## nup214.L Nucleoporin 214 L homeolog in Xenopus laevis

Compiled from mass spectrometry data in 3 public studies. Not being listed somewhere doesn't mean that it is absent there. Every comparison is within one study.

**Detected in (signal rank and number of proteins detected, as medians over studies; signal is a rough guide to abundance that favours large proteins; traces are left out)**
  oocytes	no. 2000 of 5100 (1 study)

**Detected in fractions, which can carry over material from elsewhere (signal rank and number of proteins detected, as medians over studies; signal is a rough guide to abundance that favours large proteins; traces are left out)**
  egg extract, chromatin	no. 67 of 460 (1 study)
  egg extract, sucrose gradient fraction	no. 450 of 2000 (1 study)

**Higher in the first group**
  Ran-L43E and PEG 3350 (lamin assembly conditions) vs buffer only — sucrose gradient fraction 10 of interphase egg extract from Xenopus laevis — 4.3x (n=3)

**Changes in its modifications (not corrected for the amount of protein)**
  T1010 phosphorylation (Q9PVZ2): Gwl depletion vs control antibody, 4 h after germinal vesicle breakdown — progesterone-matured Xenopus laevis oocytes injected with HA-TRIM21 mRNA — 5.5x lower (n=5)